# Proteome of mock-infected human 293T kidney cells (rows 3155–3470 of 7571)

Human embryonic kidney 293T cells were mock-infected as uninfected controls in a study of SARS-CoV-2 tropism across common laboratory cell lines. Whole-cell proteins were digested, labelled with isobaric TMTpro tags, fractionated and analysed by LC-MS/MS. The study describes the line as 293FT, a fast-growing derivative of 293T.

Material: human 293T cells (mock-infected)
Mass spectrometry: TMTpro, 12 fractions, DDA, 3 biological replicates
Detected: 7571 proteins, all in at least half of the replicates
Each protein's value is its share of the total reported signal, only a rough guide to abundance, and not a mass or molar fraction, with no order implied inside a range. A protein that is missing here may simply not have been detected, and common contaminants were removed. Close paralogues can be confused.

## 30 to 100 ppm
Acetoacetyl-CoA synthetase (AACS) [Q86V21]; Mth938 domain-containing protein (AAMDC) [Q9H7C9]; Activator of basal transcription 1 (ABT1) [Q9ULW3]; Medium-chain acyl-CoA ligase ACSF2, mitochondrial (ACSF2) [Q96CM8]; Aminoacylase-1 (ACY1) [Q03154]; Angiotensinogen (AGT) [P01019]; S-adenosylhomocysteine hydrolase-like protein 1 (AHCYL1) [O43865]; Adenylate kinase isoenzyme 6 (AK6) [Q9Y3D8]; Alpha-1,3/1,6-mannosyltransferase ALG2 (ALG2) [Q9H553]; Ankyrin repeat domain-containing protein 17 (ANKRD17) [O75179]; Annexin A3 (ANXA3) [P12429]; Rho guanine nucleotide exchange factor 7 (ARHGEF7) [Q14155]; Histone chaperone ASF1B (ASF1B) [Q9NVP2]; Plasma membrane calcium-transporting ATPase 4 (ATP2B4) [P23634]; Renin receptor (ATP6AP2) [O75787]; Beta-1,4-glucuronyltransferase 1 (B4GAT1) [O43505].
Serine hydrolase BPHL (BPHL) [Q86WA6]; Transcription factor BTF3 homolog 4 (BTF3L4) [Q96K17]; Protein BUD31 homolog (BUD31) [P41223]; UPF0488 protein C8orf33 (C8orf33) [Q9H7E9]; Coiled-coil domain-containing protein 137 (CCDC137) [Q6PK04]; Coiled-coil domain-containing protein 93 (CCDC93) [Q567U6]; Cyclin-K (CCNK) [O75909]; CD59 glycoprotein (CD59) [P13987]; Ubiquitin-conjugating enzyme E2 R1 (CDC34) [P49427]; Centrin-3 (CETN3) [O15182]; CGG triplet repeat-binding protein 1 (CGGBP1) [Q9UFW8]; Chromodomain-helicase-DNA-binding protein 7 (CHD7) [Q9P2D1]; Serine/threonine-protein kinase Chk1 (CHEK1) [O14757]; Charged multivesicular body protein 1b (CHMP1B) [Q7LBR1]; Charged multivesicular body protein 4a (CHMP4A) [Q9BY43]; Charged multivesicular body protein 6 (CHMP6) [Q96FZ7].
H(+)/Cl(-) exchange transporter 7 (CLCN7) [P51798]; Polyribonucleotide 5'-hydroxyl-kinase Clp1 (CLP1) [Q92989]; Clarin-3 (CLRN3) [Q8NCR9]; Claspin (CLSPN) [Q9HAW4]; Conserved oligomeric Golgi complex subunit 1 (COG1) [Q8WTW3]; Conserved oligomeric Golgi complex subunit 3 (COG3) [Q96JB2]; Collagen alpha-1(XVIII) chain (COL18A1) [P39060]; COMM domain-containing protein 4 (COMMD4) [Q9H0A8]; COP9 signalosome complex subunit 8 (COPS8) [Q99627]; Cytochrome c oxidase assembly protein COX14 (COX14) [Q96I36]; Serine/threonine-protein phosphatase CPPED1 (CPPED1) [Q9BRF8]; Carnitine O-acetyltransferase (CRAT) [P43155]; Adapter molecule crk (CRK) [P46108]; Quinone oxidoreductase-like protein 1 (CRYZL1) [O95825]; CTP synthase 2 (CTPS2) [Q9NRF8]; Dolichyl-diphosphooligosaccharide--protein glycosyltransferase subunit DAD1 (DAD1) [P61803].
DDB1- and CUL4-associated factor 16 (DCAF16) [Q9NXF7]; dCTP pyrophosphatase 1 (DCTPP1) [Q9H773]; DCN1-like protein 1 (DCUN1D1) [Q96GG9]; Probable ATP-dependent RNA helicase DDX28 (DDX28) [Q9NUL7]; ATP-dependent DNA helicase DDX31 (DDX31) [Q9H8H2]; Peroxisomal 2,4-dienoyl-CoA reductase [(3E)-enoyl-CoA-producing] (DECR2) [Q9NUI1]; Dihydroorotate dehydrogenase (quinone), mitochondrial (DHODH) [Q02127]; ATP-dependent RNA helicase DHX33 (DHX33) [Q9H6R0]; Protein Dr1 (DR1) [Q01658]; Ectonucleotide pyrophosphatase/phosphodiesterase family member 1 (ENPP1) [P22413]; Nucleoside diphosphate phosphatase ENTPD5 (ENTPD5) [O75356]; E1A-binding protein p400 (EP400) [Q96L91]; Ephrin type-B receptor 4 (EPHB4) [P54760]; Epidermal growth factor receptor kinase substrate 8 (EPS8) [Q12929]; Receptor tyrosine-protein kinase erbB-2 (ERBB2) [P04626]; Separin (ESPL1) [Q14674].
Splicing factor ESS-2 homolog (ESS2) [Q96DF8]; Exocyst complex component 5 (EXOC5) [O00471]; Exosome complex component RRP41 (EXOSC4) [Q9NPD3]; Fas apoptotic inhibitory molecule 1 (FAIM) [Q9NVQ4]; Protein FAM114A2 (FAM114A2) [Q9NRY5]; Protein FAM91A1 (FAM91A1) [Q658Y4]; FK506-binding protein 15 (FKBP15) [Q5T1M5]; Forkhead box protein K2 (FOXK2) [Q01167]; UDP-glucose 4-epimerase (GALE) [Q14376]; Glutamate--cysteine ligase catalytic subunit (GCLC) [P48506]; Glutamate--cysteine ligase regulatory subunit (GCLM) [P48507]; Golgi to ER traffic protein 4 homolog (GET4) [Q7L5D6]; PDZ domain-containing protein GIPC1 (GIPC1) [O14908]; ARF GTPase-activating protein GIT1 (GIT1) [Q9Y2X7]; Gap junction alpha-1 protein (GJA1) [P17302]; Glomulin (GLMN) [Q92990].
GMP reductase 2 (GMPR2) [Q9P2T1]; Glucosamine 6-phosphate N-acetyltransferase (GNPNAT1) [Q96EK6]; Golgi membrane protein 1 (GOLM1) [Q8NBJ4]; GPI-anchor transamidase component GPAA1 (GPAA1) [O43292]; Glycogen synthase kinase-3 alpha (GSK3A) [P49840]; Histone H3.1 (H3C1) [P68431]; Probable helicase with zinc finger domain (HELZ) [P42694]; Protein HIRA (HIRA) [P54198]; Abasic site processing protein HMCES (HMCES) [Q96FZ2]; High mobility group protein 20A (HMG20A) [Q9NP66]; Serine protease HTRA2, mitochondrial (HTRA2) [O43464]; Protein-S-isoprenylcysteine O-methyltransferase (ICMT) [O60725]; Inverted formin-2 (INF2) [Q27J81]; Integrator complex subunit 4 (INTS4) [Q96HW7]; Integrator complex subunit 9 (INTS9) [Q9NV88]; Iron-sulfur cluster assembly 1 homolog, mitochondrial (ISCA1) [Q9BUE6].
Kinesin-like protein KIF20B (KIF20B) [Q96Q89]; VIP36-like protein (LMAN2L) [Q9H0V9]; Endoplasmic reticulum junction formation protein lunapark (LNPK) [Q9C0E8]; Lysophospholipid acyltransferase 5 (LPCAT3) [Q6P1A2]; LYR motif-containing protein 4 (LYRM4) [Q9HD34]; Protein LZIC (LZIC) [Q8WZA0]; Endoplasmic reticulum mannosyl-oligosaccharide 1,2-alpha-mannosidase (MAN1B1) [Q9UKM7]; Amine oxidase [flavin-containing] A (MAOA) [P21397]; Dual specificity mitogen-activated protein kinase kinase 6 (MAP2K6) [P52564]; Mitogen-activated protein kinase kinase kinase 7 (MAP3K7) [O43318]; E3 ubiquitin-protein ligase MARCHF5 (MARCHF5) [Q9NX47]; Mapk-regulated corepressor-interacting protein 1 (MCRIP1) [C9JLW8]; Mediator of RNA polymerase II transcription subunit 16 (MED16) [Q9Y2X0]; N(6)-adenosine-methyltransferase catalytic subunit METTL3 (METTL3) [Q86U44]; Mitochondrial dynamics protein MIEF1 (MIEF1) [Q9NQG6]; DNA-3-methyladenine glycosylase (MPG) [P29372].
55 kDa erythrocyte membrane protein (MPP1) [Q00013]; Mitochondrial inner membrane protein Mpv17 (MPV17) [P39210]; Large ribosomal subunit protein uL14m (MRPL14) [Q6P1L8]; Large ribosomal subunit protein bL34m (MRPL34) [Q9BQ48]; Large ribosomal subunit protein mL50 (MRPL50) [Q8N5N7]; Small ribosomal subunit protein mS40 (MRPS18B) [Q9Y676]; ATP synthase F(0) complex subunit a (MT-ATP6) [P00846]; Cytochrome c oxidase subunit 1 (MT-CO1) [P00395]; NADH-ubiquinone oxidoreductase chain 5 (MT-ND5) [P03915]; Metal-response element-binding transcription factor 2 (MTF2) [Q9Y483]; Nectin-2 (NECTIN2) [Q92692]; Nucleoside diphosphate kinase 6 (NME6) [O75414]; Nucleolar protein 12 (NOL12) [Q9UGY1]; H/ACA ribonucleoprotein complex subunit 3 (NOP10) [Q9NPE3]; NOP protein chaperone 1 (NOPCHAP1) [Q8N5I9]; RNA-binding protein Nova-1 (NOVA1) [P51513].
Neuropilin-1 (NRP1) [O14786]; Cytosolic purine 5'-nucleotidase (NT5C2) [P49902]; NEDD8 ultimate buster 1 (NUB1) [Q9Y5A7]; Inositol polyphosphate 5-phosphatase OCRL (OCRL) [Q01968]; Protein O-GlcNAcase (OGA) [O60502]; tRNA N6-adenosine threonylcarbamoyltransferase (OSGEP) [Q9NPF4]; 3-oxoacyl-[acyl-carrier-protein] synthase, mitochondrial (OXSM) [Q9NWU1]; PALM2-AKAP2 fusion protein (PALM2AKAP2) [Q9Y2D5]; Bifunctional 3'-phosphoadenosine 5'-phosphosulfate synthase 2 (PAPSS2) [O95340]; Pre-mRNA cleavage complex 2 protein Pcf11 (PCF11) [O94913]; Programmed cell death protein 2-like (PDCD2L) [Q9BRP1]; GPI-anchor transamidase (PIGK) [Q92643]; DNA polymerase epsilon subunit 3 (POLE3) [Q9NRF9]; DNA-directed RNA polymerase III subunit RPC3 (POLR3C) [Q9BUI4]; Liprin-beta-1 (PPFIBP1) [Q86W92]; Peptidyl-prolyl cis-trans isomerase-like 3 (PPIL3) [Q9H2H8].
Protein phosphatase 1A (PPM1A) [P35813]; Protein phosphatase 1F (PPM1F) [P49593]; Protoporphyrinogen oxidase (PPOX) [P50336]; Serine/threonine-protein phosphatase 4 regulatory subunit 2 (PPP4R2) [Q9NY27]; Prospero homeobox protein 1 (PROX1) [Q92786]; Transcriptional regulator protein Pur-beta (PURB) [Q96QR8]; Ras-related protein Rab-22A (RAB22A) [Q9UL26]; Ras-related protein Rab-23 (RAB23) [Q9ULC3]; Ras-related protein Rab-5A (RAB5A) [P20339]; Ras-related protein Rab-5B (RAB5B) [P61020]; Ras-related protein Rab-8B (RAB8B) [Q92930]; Geranylgeranyl transferase type-2 subunit beta (RABGGTB) [P53611]; Rab-like protein 6 (RABL6) [Q3YEC7]; RAD51-associated protein 1 (RAD51AP1) [Q96B01]; RNA-binding motif protein, X-linked 2 (RBMX2) [Q9Y388]; Protein RER1 (RER1) [O15258].
Riboflavin kinase (RFK) [Q969G6]; RAD50-interacting protein 1 (RINT1) [Q6NUQ1]; Ribosomal oxygenase 1 (RIOX1) [Q9H6W3]; E3 ubiquitin-protein ligase RNF114 (RNF114) [Q9Y508]; RING finger protein 214 (RNF214) [Q8ND24]; RNA polymerase II-associated protein 1 (RPAP1) [Q9BWH6]; Ribose-5-phosphate isomerase (RPIA) [P49247]; Ribonuclease P protein subunit p30 (RPP30) [P78346]; Ribonuclease P protein subunit p38 (RPP38) [P78345]; Ribonuclease P protein subunit p40 (RPP40) [O75818]; Active regulator of SIRT1 (RPS19BP1) [Q86WX3]; Small ribosomal subunit protein uS14 (RPS29) [P62273]; Ribosomal RNA processing protein 36 homolog (RRP36) [Q96EU6]; RNA 3'-terminal phosphate cyclase (RTCA) [O00442]; NAD(P)H oxidoreductase RTN4IP1, mitochondrial (RTN4IP1) [Q8WWV3]; Sarcosine dehydrogenase, mitochondrial (SARDH) [Q9UL12].
Myotubularin-related protein 5 (SBF1) [O95248]; Splicing factor, arginine/serine-rich 19 (SCAF1) [Q9H7N4]; Selenoprotein F (SELENOF) [O60613]; Sentrin-specific protease 3 (SENP3) [Q9H4L4]; Serpin B6 (SERPINB6) [P35237]; Histone-lysine N-methyltransferase SETD7 (SETD7) [Q8WTS6]; SH3 domain-binding glutamic acid-rich-like protein 3 (SH3BGRL3) [Q9H299]; Electrogenic aspartate/glutamate antiporter SLC25A12, mitochondrial (SLC25A12) [O75746]; Long-chain fatty acid transport protein 2 (SLC27A2) [O14975]; Solute carrier family 2, facilitated glucose transporter member 1 (SLC2A1) [P11166]; Glucose-6-phosphate exchanger SLC37A4 (SLC37A4) [O43826]; Sodium-coupled neutral amino acid symporter 1 (SLC38A1) [Q9H2H9]; Cationic amino acid transporter 2 (SLC7A2) [P52569]; Pre-mRNA-splicing factor SLU7 (SLU7) [O95391]; Synaptosomal-associated protein 29 (SNAP29) [O95721]; Sperm-associated antigen 7 (SPAG7) [O75391].
Spermatogenesis-associated serine-rich protein 2 (SPATS2) [Q86XZ4]; SRSF protein kinase 2 (SRPK2) [P78362]; RNA polymerase II subunit A C-terminal domain phosphatase SSU72 (SSU72) [Q9NP77]; Starch-binding domain-containing protein 1 (STBD1) [O95210]; Serine/threonine-protein kinase 38 (STK38) [Q15208]; Transcription elongation factor SPT4 (SUPT4H1) [P63272]; TGF-beta-activated kinase 1 and MAP3K7-binding protein 1 (TAB1) [Q15750]; Transcription initiation factor TFIID subunit 9 (TAF9) [Q16594]; Serine/threonine-protein kinase TAO2 (TAOK2) [Q9UL54]; Mitochondrial import inner membrane translocase subunit Tim9 (TIMM9) [Q9Y5J7]; Transmembrane protein 11, mitochondrial (TMEM11) [P17152]; BOS complex subunit TMEM147 (TMEM147) [Q9BVK8]; Transmembrane protein 14C (TMEM14C) [Q9P0S9]; Transmembrane protein 223 (TMEM223) [A0PJW6]; Thiol S-methyltransferase TMT1A (TMT1A) [Q9H8H3]; EKC/KEOPS complex subunit TP53RK (TP53RK) [Q96S44].
Trafficking protein particle complex subunit 4 (TRAPPC4) [Q9Y296]; Cdc42-interacting protein 4 (TRIP10) [Q15642]; tRNA (guanine(37)-N(1))-methyltransferase (TRMT5) [Q32P41]; Titin (TTN) [Q8WZ42]; Ubiquitin-conjugating enzyme E2 J1 (UBE2J1) [Q9Y385]; UBX domain-containing protein 7 (UBXN7) [O94888]; Ubiquitin-fold modifier-conjugating enzyme 1 (UFC1) [Q9Y3C8]; Ubiquitin-fold modifier 1 (UFM1) [P61960]; Regulator of nonsense transcripts 2 (UPF2) [Q9HAU5]; Regulator of nonsense transcripts 3B (UPF3B) [Q9BZI7]; Ubiquinol-cytochrome c reductase complex assembly factor 2 (UQCC2) [Q9BRT2]; Ubiquitin carboxyl-terminal hydrolase 11 (USP11) [P51784]; Ubiquitin carboxyl-terminal hydrolase 16 (USP16) [Q9Y5T5]; Protein VAC14 homolog (VAC14) [Q08AM6]; Vacuolar protein sorting-associated protein 51 homolog (VPS51) [Q9UID3]; Vesicle transport through interaction with t-SNAREs homolog 1B (VTI1B) [Q9UEU0].
Protein WWC2 (WWC2) [Q6AWC2]; 5'-3' exoribonuclease 1 (XRN1) [Q8IZH2]; YEATS domain-containing protein 4 (YEATS4) [O95619]; Protein YIPF3 (YIPF3) [Q9GZM5]; YTH domain-containing family protein 1 (YTHDF1) [Q9BYJ9]; Zinc finger CCCH domain-containing protein 7A (ZC3H7A) [Q8IWR0]; Zinc finger FYVE domain-containing protein 16 (ZFYVE16) [Q7Z3T8]; Zinc finger protein 106 (ZNF106) [Q9H2Y7]; Zinc finger protein 503 (ZNF503) [Q96F45]; Zinc finger protein 593 (ZNF593) [O00488]; E3 ubiquitin-protein ligase ZNF598 (ZNF598) [Q86UK7].

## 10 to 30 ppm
1-acyl-sn-glycerol-3-phosphate acyltransferase beta (AGPAT2) [O15120]; A-kinase anchor protein 17A (AKAP17A) [Q02040]; MICOS complex subunit MIC27 (APOOL) [Q6UXV4]; E3 ubiquitin-protein ligase ARIH2 (ARIH2) [O95376]; Armadillo-like helical domain-containing protein 3 (ARMH3) [Q5T2E6]; Acid ceramidase (ASAH1) [Q13510]; Tether containing UBX domain for GLUT4 (ASPSCR1) [Q9BZE9]; Breakpoint cluster region protein (BCR) [P11274]; Thyroid transcription factor 1-associated protein 26 (CCDC59) [Q9P031]; Cdc42 effector protein 1 (CDC42EP1) [Q00587]; CDK5 regulatory subunit-associated protein 2 (CDK5RAP2) [Q96SN8]; Cyclin-dependent kinase 6 (CDK6) [Q00534]; Cyclin-dependent kinase 7 (CDK7) [P50613]; Chromodomain-helicase-DNA-binding protein 3 (CHD3) [Q12873]; Serine/threonine-protein kinase Chk2 (CHEK2) [O96017]; Cyclin-dependent kinases regulatory subunit 1 (CKS1B) [P61024]; Bis(monoacylglycero)phosphate synthase CLN5 (CLN5) [O75503]; CCR4-NOT transcription complex subunit 10 (CNOT10) [Q9H9A5]; CCR4-NOT transcription complex subunit 11 (CNOT11) [Q9UKZ1]; Cytochrome c oxidase subunit 7B, mitochondrial (COX7B) [P24311]; Cytokine receptor-like factor 3 (CRLF3) [Q8IUI8]; DnaJ homolog subfamily B member 12 (DNAJB12) [Q9NXW2]; DnaJ homolog subfamily C member 16 (DNAJC16) [Q9Y2G8]; Dipeptidyl peptidase 4 (DPP4) [P27487]; D-aminoacyl-tRNA deacylase 1 (DTD1) [Q8TEA8].
Elongator complex protein 6 (ELP6) [Q0PNE2]; Phenylalanine--tRNA ligase, mitochondrial (FARS2) [O95363]; FH1/FH2 domain-containing protein 1 (FHOD1) [Q9Y613]; Glycine amidinotransferase, mitochondrial (GATM) [P50440]; Lysophospholipase D GDPD1 (GDPD1) [Q8N9F7]; GH3 domain-containing protein (GHDC) [Q8N2G8]; Guanine nucleotide-binding protein G(i) subunit alpha-2 (GNAI2) [P04899]; G patch domain-containing protein 8 (GPATCH8) [Q9UKJ3]; Transcription initiation factor IIB (GTF2B) [Q00403]; 5-taurinomethyluridine-[tRNA] synthase subunit GTPB3, mitochondrial (GTPBP3) [Q969Y2]; Glycogenin-1 (GYG1) [P46976]; Huntingtin-interacting protein 1 (HIP1) [O00291]; Hyaluronan mediated motility receptor (HMMR) [O75330]; Iron-responsive element-binding protein 2 (IREB2) [P48200]; KH domain-containing, RNA-binding, signal transduction-associated protein 3 (KHDRBS3) [O75525]; Leucine-rich repeat flightless-interacting protein 2 (LRRFIP2) [Q9Y608]; Mitogen-activated protein kinase kinase kinase 20 (MAP3K20) [Q9NYL2]; 7SK snRNA methylphosphate capping enzyme (MEPCE) [Q7L2J0]; Multiple inositol polyphosphate phosphatase 1 (MINPP1) [Q9UNW1]; Large ribosomal subunit protein bL20m (MRPL20) [Q9BYC9]; Methionine synthase (MTR) [Q99707]; NADH dehydrogenase [ubiquinone] 1 beta subcomplex subunit 7 (NDUFB7) [P17568]; Nuclear envelope integral membrane protein 1 (NEMP1) [O14524]; Protein NipSnap homolog 3A (NIPSNAP3A) [Q9UFN0]; Nurim (NRM) [Q8IXM6].
Histone-lysine N-methyltransferase, H3 lysine-36 specific (NSD1) [Q96L73]; 28S rRNA (cytosine-C(5))-methyltransferase (NSUN5) [Q96P11]; Diphosphoinositol polyphosphate phosphohydrolase 1 (NUDT3) [O95989]; Phenylalanine-4-hydroxylase (PAH) [P00439]; Pre-B-cell leukemia transcription factor-interacting protein 1 (PBXIP1) [Q96AQ6]; Prefoldin subunit 1 (PFDN1) [O60925]; Polyhomeotic-like protein 2 (PHC2) [Q8IXK0]; Phytanoyl-CoA dioxygenase, peroxisomal (PHYH) [O14832]; Phosphopantothenate--cysteine ligase (PPCS) [Q9HAB8]; Serine/threonine-protein phosphatase 6 regulatory subunit 2 (PPP6R2) [O75170]; Focal adhesion kinase 1 (PTK2) [Q05397]; Queuosine 5'-phosphate N-glycosylase/hydrolase (QNG1) [Q5T6V5]; Retinoic acid-induced protein 1 (RAI1) [Q7Z5J4]; Receptor-interacting serine/threonine-protein kinase 1 (RIPK1) [Q13546]; Stromal cell-derived factor 2 (SDF2) [Q99470]; Sodium-dependent phosphate transporter 1 (SLC20A1) [Q8WUM9]; Stromal membrane-associated protein 1 (SMAP1) [Q8IYB5]; Protein Spindly (SPDL1) [Q96EA4]; Maspardin (SPG21) [Q9NZD8]; Synaptophysin-like protein 1 (SYPL1) [Q16563]; Ribosome quality control complex subunit TCF25 (TCF25) [Q9BQ70]; Transforming growth factor-beta-induced protein ig-h3 (TGFBI) [Q15582]; Thiopurine S-methyltransferase (TPMT) [P51580]; Trafficking protein particle complex subunit 11 (TRAPPC11) [Q7Z392]; Trafficking protein particle complex subunit 6B (TRAPPC6B) [Q86SZ2].
Multifunctional methyltransferase subunit TRM112-like protein (TRMT112) [Q9UI30]; Ubiquitin-conjugating enzyme E2 E1 (UBE2E1) [P51965]; Ubiquitin-conjugating enzyme E2 Z (UBE2Z) [Q9H832]; Actin-binding protein WASF2 (WASF2) [Q9Y6W5]; Zinc finger protein 330 (ZNF330) [Q9Y3S2]; Cytoplasmic 60S subunit biogenesis factor ZNF622 (ZNF622) [Q969S3].